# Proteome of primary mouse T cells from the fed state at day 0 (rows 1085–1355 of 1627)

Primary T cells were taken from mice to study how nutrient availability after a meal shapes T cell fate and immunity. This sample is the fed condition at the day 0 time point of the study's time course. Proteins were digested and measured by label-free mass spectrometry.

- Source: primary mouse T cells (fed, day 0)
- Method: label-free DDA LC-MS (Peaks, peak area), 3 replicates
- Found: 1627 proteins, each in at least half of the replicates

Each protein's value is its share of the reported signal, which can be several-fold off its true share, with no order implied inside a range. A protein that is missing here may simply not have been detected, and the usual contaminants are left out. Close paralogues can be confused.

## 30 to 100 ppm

| Gene | Name |
| --- | --- |
| Arih1 | E3 ubiquitin-protein ligase ARIH1 |
| Cd3g | T-cell surface glycoprotein CD3 gamma chain |
| Celf2 | CUGBP Elav-like family member 2 |
| Copz1 | Coatomer subunit zeta-1 |
| Coro1b | Coronin-1B |
| Dnm1 | Dynamin-1 |
| Fkbp3 | Peptidyl-prolyl cis-trans isomerase FKBP3 |
| Gltp | Glycolipid transfer protein |
| Gpd2 | Glycerol-3-phosphate dehydrogenase, mitochondrial |
| Impdh2 | Inosine-5'-monophosphate dehydrogenase 2 |
| Mdp1 | Magnesium-dependent phosphatase 1 |
| Ndufa9 | NADH dehydrogenase [ubiquinone] 1 alpha subcomplex subunit 9, mitochondrial |
| Prkd2 | Serine/threonine-protein kinase D2 |
| Rab6b | Ras-related protein Rab-6B |
| Rnmt | mRNA cap guanine-N(7) methyltransferase |
| Skp1 | S-phase kinase-associated protein 1 |
| Tbca | Tubulin-specific chaperone A |
| Tdrp | Testis development-related protein |
| Tnpo1 | Transportin-1 |

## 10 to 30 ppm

| Gene | Protein name |
| --- | --- |
| Aasdhppt | L-aminoadipate-semialdehyde dehydrogenase-phosphopantetheinyl transferase |
| Abcf1 | ATP-binding cassette sub-family F member 1 |
| Acad9 | Complex I assembly factor ACAD9, mitochondrial |
| Acap1 | Arf-GAP with coiled-coil, ANK repeat and PH domain-containing protein 1 |
| Acss1 | Acetyl-coenzyme A synthetase 2-like, mitochondrial |
| Acss2 | Acetyl-coenzyme A synthetase, cytoplasmic |
| Actr1b | Beta-centractin |
| Adh5 | Alcohol dehydrogenase class-3 |
| Adk | Adenosine kinase |
| Adpgk | ADP-dependent glucokinase |
| Adprh | ADP-ribosylhydrolase ARH1 |
| Adss2 | Adenylosuccinate synthetase isozyme 2 |
| Agfg1 | Arf-GAP domain and FG repeat-containing protein 1 |
| Ago1 | Protein argonaute-1 |
| Ago2 | Protein argonaute-2 |
| Ahcyl2 | Putative adenosylhomocysteinase 3 |
| Aimp1 | Aminoacyl tRNA synthase complex-interacting multifunctional protein 1 |
| Aip | AH receptor-interacting protein |
| Aldh2 | Aldehyde dehydrogenase, mitochondrial |
| Apeh | Acylamino-acid-releasing enzyme |
| Arf5 | ADP-ribosylation factor 5 |
| Arf6 | ADP-ribosylation factor 6 |
| Arhgap25 | Rho GTPase-activating protein 25 |
| Arhgef6 | Rho guanine nucleotide exchange factor 6 |
| Arpp19 | cAMP-regulated phosphoprotein 19 |
| Asrgl1 | Isoaspartyl peptidase/L-asparaginase |
| Atp1b3 | Sodium/potassium-transporting ATPase subunit beta-3 |
| Atp6v1a | V-type proton ATPase catalytic subunit A |
| Atp6v1b2 | V-type proton ATPase subunit B, brain isoform |
| Bacc1 | BPTF-associated chromatin complex component 1 |
| Bola2 | BolA-like protein 2 |
| Bzw2 | eIF5-mimic protein 1 |
| Calu | Calumenin |
| Casp8 | Caspase-8 |
| Cat | Catalase |
| Cbl | E3 ubiquitin-protein ligase CBL |
| Ccar1 | Cell division cycle and apoptosis regulator protein 1 |
| Ccdc88b | Coiled-coil domain-containing protein 88B |
| Cdc73 | Parafibromin |
| Cggbp1 | CGG triplet repeat-binding protein 1 |
| Chd5 | Chromodomain-helicase-DNA-binding protein 5 |
| Chil3 | Chitinase-like protein 3 |
| CK098_MOUSE | Uncharacterized protein C11orf98 homolog |
| Clint1 | Clathrin interactor 1 |
| Clip1 | CAP-Gly domain-containing linker protein 1 |
| Cnot1 | CCR4-NOT transcription complex subunit 1 |
| Cops8 | COP9 signalosome complex subunit 8 |
| Cpsf3 | Cleavage and polyadenylation specificity factor subunit 3 |
| Csnk2a1 | Casein kinase II subunit alpha |
| Cyb5r3 | NADH-cytochrome b5 reductase 3 |
| Cyria | CYFIP-related Rac1 interactor A |
| Dad1 | Dolichyl-diphosphooligosaccharide--protein glycosyltransferase subunit DAD1 |
| Dazap1 | DAZ-associated protein 1 |
| Ddx18 | ATP-dependent RNA helicase DDX18 |
| Dffb | DNA fragmentation factor subunit beta |
| Dis3 | Exosome complex exonuclease RRP44 |
| Dnajc7 | DnaJ homolog subfamily C member 7 |
| Dnm1l | Dynamin-1-like protein |
| Dnpep | Aspartyl aminopeptidase |
| Dnttip2 | Deoxynucleotidyltransferase terminal-interacting protein 2 |
| Dpm1 | Dolichol-phosphate mannosyltransferase subunit 1 |
| Drg1 | Developmentally-regulated GTP-binding protein 1 |
| Dync1i2 | Cytoplasmic dynein 1 intermediate chain 2 |
| Ebna1bp2 | Probable rRNA-processing protein EBP2 |
| Efhd2 | EF-hand domain-containing protein D2 |
| Eif2a | Eukaryotic translation initiation factor 2A |
| Eif3h | Eukaryotic translation initiation factor 3 subunit H |
| Eif3j2 | Eukaryotic translation initiation factor 3 subunit J-B |
| Eif3k | Eukaryotic translation initiation factor 3 subunit K |
| Elob | Elongin-B |
| Emg1 | Ribosomal RNA small subunit methyltransferase NEP1 |
| Eml4 | Echinoderm microtubule-associated protein-like 4 |
| Epb41 | Protein 4.1 |
| Ephx1 | Epoxide hydrolase 1 |
| Exosc4 | Exosome complex component RRP41 |
| Exosc6 | Exosome complex component MTR3 |
| Exosc9 | Exosome complex component RRP45 |
| FAM120A | Constitutive coactivator of PPAR-gamma-like protein 1 |
| Fdxr | NADPH:adrenodoxin oxidoreductase, mitochondrial |
| Flii | Protein flightless-1 homolog |
| Fmnl2 | Formin-like protein 2 |
| Ftsj3 | pre-rRNA 2'-O-ribose RNA methyltransferase FTSJ3 |
| Fyb1 | FYN-binding protein 1 |
| G3bp1 | Ras GTPase-activating protein-binding protein 1 |
| Gatad2b | Transcriptional repressor p66-beta |
| Gatd3 | Glutamine amidotransferase-like class 1 domain-containing protein 3, mitochondrial |
| Gdi1 | Rab GDP dissociation inhibitor alpha |
| Glb1 | Beta-galactosidase |
| Glyr1 | Cytokine-like nuclear factor N-PAC |
| Gmfb | Glia maturation factor beta |
| Gmps | GMP synthase [glutamine-hydrolyzing] |
| Gnai3 | Guanine nucleotide-binding protein G(i) subunit alpha-3 |
| Grk2 | Beta-adrenergic receptor kinase 1 |
| Gsdmd | Gasdermin-D |
| Gtpbp1 | GTP-binding protein 1 |
| HA1Z_MOUSE | H-2 class I histocompatibility antigen, alpha chain |
| Hddc2 | 5'-deoxynucleotidase HDDC2 |
| Hdhd5 | Haloacid dehalogenase-like hydrolase domain-containing 5 |
| Hibch | 3-hydroxyisobutyryl-CoA hydrolase, mitochondrial |
| Hkdc1 | Hexokinase HKDC1 |
| Hm13 | Signal peptide peptidase |
| Hnrnph2 | Heterogeneous nuclear ribonucleoprotein H2 |
| Hras | GTPase HRas |
| Hsd11b1 | 11-beta-hydroxysteroid dehydrogenase 1 |
| Hsd17b11 | Estradiol 17-beta-dehydrogenase 11 |
| Idh3g | Isocitrate dehydrogenase [NAD] subunit gamma 1, mitochondrial |
| Ifi203 | Interferon-activable protein 203 |
| Ipo7 | Importin-7 |
| Iqgap2 | Ras GTPase-activating-like protein IQGAP2 |
| Isoc1 | Isochorismatase domain-containing protein 1 |
| Kif5b | Kinesin-1 heavy chain |
| Kras | GTPase KRas |
| Larp7 | La-related protein 7 |
| Lcp2 | Lymphocyte cytosolic protein 2 |
| Lmna | Prelamin-A/C |
| Lsm4 | U6 snRNA-associated Sm-like protein LSm4 |
| Lzic | Protein LZIC |
| M6pr | Cation-dependent mannose-6-phosphate receptor |
| Map2k1 | Dual specificity mitogen-activated protein kinase kinase 1 |
| Map2k2 | Dual specificity mitogen-activated protein kinase kinase 2 |
| Mark2 | Serine/threonine-protein kinase MARK2 |
| Mif | Macrophage migration inhibitory factor |
| Mtatp8 | ATP synthase F(0) complex subunit 8 |
| Naa10 | N-alpha-acetyltransferase 10 |
| Nars1 | Asparagine--tRNA ligase, cytoplasmic |
| Nckap1l | Nck-associated protein 1-like |
| Ndufa13 | NADH dehydrogenase [ubiquinone] 1 alpha subcomplex subunit 13 |
| Ndufa6 | NADH dehydrogenase [ubiquinone] 1 alpha subcomplex subunit 6 |
| Ndufb10 | NADH dehydrogenase [ubiquinone] 1 beta subcomplex subunit 10 |
| Nfyc | Nuclear transcription factor Y subunit gamma |
| Ngdn | Neuroguidin |
| Ngly1 | Peptide-N(4)-(N-acetyl-beta-glucosaminyl)asparagine amidase |
| Nifk | MKI67 FHA domain-interacting nucleolar phosphoprotein |
| Nmt1 | Glycylpeptide N-tetradecanoyltransferase 1 |
| Nnt | NAD(P) transhydrogenase, mitochondrial |
| Nop2 | 28S rRNA (cytosine-C(5))-methyltransferase |
| Npepps | Puromycin-sensitive aminopeptidase |
| Nucb1 | Nucleobindin-1 |
| Nudt5 | ADP-sugar pyrophosphatase |
| Nup155 | Nuclear pore complex protein Nup155 |
| Nup214 | Nuclear pore complex protein Nup214 |
| Ola1 | Obg-like ATPase 1 |
| Pak1ip1 | p21-activated protein kinase-interacting protein 1 |
| Parp3 | Protein mono-ADP-ribosyltransferase PARP3 |
| Parvg | Gamma-parvin |
| Pdap1 | 28 kDa heat- and acid-stable phosphoprotein |
| Pea15 | Astrocytic phosphoprotein PEA-15 |
| Pepd | Xaa-Pro dipeptidase |
| Pfdn5 | Prefoldin subunit 5 |
| Pgp | Glycerol-3-phosphate phosphatase |
| Plpbp | Pyridoxal phosphate homeostasis protein |
| Pmm2 | Phosphomannomutase 2 |
| Polr2a | DNA-directed RNA polymerase II subunit RPB1 |
| Polr2b | DNA-directed RNA polymerase II subunit RPB2 |
| Polr2c | DNA-directed RNA polymerase II subunit RPB3 |
| Polr2e | DNA-directed RNA polymerases I, II, and III subunit RPABC1 |
| Ppil4 | Peptidyl-prolyl cis-trans isomerase-like 4 |
| Ppp2r2a | Serine/threonine-protein phosphatase 2A 55 kDa regulatory subunit B alpha isoform |
| Prkaa1 | 5'-AMP-activated protein kinase catalytic subunit alpha-1 |
| Prpf38a | Pre-mRNA-splicing factor 38A |
| Prpf4 | U4/U6 small nuclear ribonucleoprotein Prp4 |
| Prps2 | Ribose-phosphate pyrophosphokinase 2 |
| Prpsap2 | Phosphoribosyl pyrophosphate synthase-associated protein 2 |
| Psat1 | Phosphoserine aminotransferase |
| Pspc1 | Paraspeckle component 1 |
| Psph | Phosphoserine phosphatase |
| Ptk2b | Protein-tyrosine kinase 2-beta |
| Ptpa | Serine/threonine-protein phosphatase 2A activator |
| Ptpn1 | Tyrosine-protein phosphatase non-receptor type 1 |
| Ptpn2 | Tyrosine-protein phosphatase non-receptor type 2 |
| Pycr2 | Pyrroline-5-carboxylate reductase 2 |
| Rab18 | Ras-related protein Rab-18 |
| Rab1a | Ras-related protein Rab-1A |
| Rab1b | Ras-related protein Rab-1B |
| Rab21 | Ras-related protein Rab-21 |
| Rab27a | Ras-related protein Rab-27A |
| Rab2b | Ras-related protein Rab-2B |
| Rab4b | Ras-related protein Rab-4B |
| Rad21 | Double-strand-break repair protein rad21 homolog |
| Rap1b | Ras-related protein Rap-1b |
| Rasal3 | RAS protein activator like-3 |
| Rbm10 | RNA-binding protein 10 |
| Rbm12 | RNA-binding protein 12 |
| Rbm28 | RNA-binding protein 28 |
| Rel | Proto-oncogene c-Rel |
| Rexo2 | Oligoribonuclease, mitochondrial |
| Rftn1 | Raftlin |
| Rgs10 | Regulator of G-protein signaling 10 |
| Rigi | Antiviral innate immune response receptor RIG-I |
| Rnf130 | E3 ubiquitin-protein ligase RNF130 |
| Rras | Ras-related protein R-Ras |
| Rrp12 | RRP12-like protein |
| RtcA | RNA 3'-terminal phosphate cyclase |
| RTRAF | RNA transcription, translation and transport factor protein |
| Runx3 | Runt-related transcription factor 3 |
| Sar1b | Small COPII coat GTPase SAR1B |
| Scamp3 | Secretory carrier-associated membrane protein 3 |
| Sec61a2 | Protein transport protein Sec61 subunit alpha isoform 2 |
| Sf3a2 | Splicing factor 3A subunit 2 |
| Sh3gl1 | Endophilin-A2 |
| Sh3gl2 | Endophilin-A1 |
| Sin3a | Paired amphipathic helix protein Sin3a |
| Skap1 | Src kinase-associated phosphoprotein 1 |
| Skic8 | Superkiller complex protein 8 |
| Slc16a1 | Monocarboxylate transporter 1 |
| Sltm | SAFB-like transcription modulator |
| Smarca4 | SWI/SNF-related matrix-associated actin-dependent regulator of chromatin subfamily A member 4 |
| Smarcd2 | SWI/SNF-related matrix-associated actin-dependent regulator of chromatin subfamily D member 2 |
| Smndc1 | Survival of motor neuron-related-splicing factor 30 |
| Snrnp40 | U5 small nuclear ribonucleoprotein 40 kDa protein |
| Snrpg | Small nuclear ribonucleoprotein G |
| Snx3 | Sorting nexin-3 |
| Sp1 | Transcription factor Sp1 |
| Srsf10 | Serine/arginine-rich splicing factor 10 |
| Ssr1 | Translocon-associated protein subunit alpha |
| Stat4 | Signal transducer and activator of transcription 4 |
| Stim1 | Stromal interaction molecule 1 |
| Stk17b | Serine/threonine-protein kinase 17B |
| Stk25 | Serine/threonine-protein kinase 25 |
| Strap | Serine-threonine kinase receptor-associated protein |
| Strn | Striatin |
| Stx7 | Syntaxin-7 |
| Supt4h1a | Transcription elongation factor SPT4-A |
| Supt6h | Transcription elongation factor SPT6 |
| Surf4 | Surfeit locus protein 4 |
| Surf6 | Surfeit locus protein 6 |
| Tars1 | Threonine--tRNA ligase 1, cytoplasmic |
| Tbc1d10c | Carabin |
| Tcerg1 | Transcription elongation regulator 1 |
| Tgm2 | Protein-glutamine gamma-glutamyltransferase 2 |
| Thoc2 | THO complex subunit 2 |
| Tial1 | Nucleolysin TIAR |
| Timm50 | Mitochondrial import inner membrane translocase subunit TIM50 |
| Tmx3 | Protein disulfide-isomerase TMX3 |
| Tomm70 | Mitochondrial import receptor subunit TOM70 |
| Tpd52l2 | Tumor protein D54 |
| Tpp1 | Tripeptidyl-peptidase 1 |
| Tsr1 | Pre-rRNA-processing protein TSR1 homolog |
| Ubash3a | Ubiquitin-associated and SH3 domain-containing protein A |
| Ube2m | NEDD8-conjugating enzyme Ubc12 |
| Ube2v1 | Ubiquitin-conjugating enzyme E2 variant 1 |
| Ubqln2 | Ubiquilin-2 |
| Ufm1 | Ubiquitin-fold modifier 1 |
| Uqcrb | Cytochrome b-c1 complex subunit 7 |
| Usp7 | Ubiquitin carboxyl-terminal hydrolase 7 |
| Utp18 | U3 small nucleolar RNA-associated protein 18 homolog |
| Vps26b | Vacuolar protein sorting-associated protein 26B |
| Wars1 | Tryptophan--tRNA ligase, cytoplasmic |
| Wasf2 | Actin-binding protein WASF2 |
| Yars1 | Tyrosine--tRNA ligase, cytoplasmic |
| Zbtb8os | Protein archease |
| Zc3h18 | Zinc finger CCCH domain-containing protein 18 |